OJ1226_A12.17 – ATP synthase delta chain, Oryza sativa [A0A0N7KMH9]

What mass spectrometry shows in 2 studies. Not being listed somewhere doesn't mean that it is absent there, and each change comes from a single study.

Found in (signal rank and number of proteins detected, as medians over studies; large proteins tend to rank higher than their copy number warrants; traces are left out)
seed — #670 of 6000 (1 study)
leaf — #1000 of 7700 (2 studies, 410 to 1600)

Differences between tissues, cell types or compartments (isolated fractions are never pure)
Oryza sativa | seed vs leaf | 3.4× higher (n=3)